Glycine max Protein ADP-ribosyltransferase PARP3 (PARP3)

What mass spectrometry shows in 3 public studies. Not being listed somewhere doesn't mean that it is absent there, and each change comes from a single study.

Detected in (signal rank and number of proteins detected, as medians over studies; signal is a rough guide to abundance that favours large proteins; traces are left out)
- tofu — rank 79 of 1300 (1 study)
- miso (microbial community with Glycine max) — rank 83 of 1200 (1 study)
- alternative protein food — rank 240 of 4300 (1 study)
- seed — rank 450 of 3500 (1 study)
- tempeh (microbial community with Glycine max) — rank 350 of 1100 (1 study)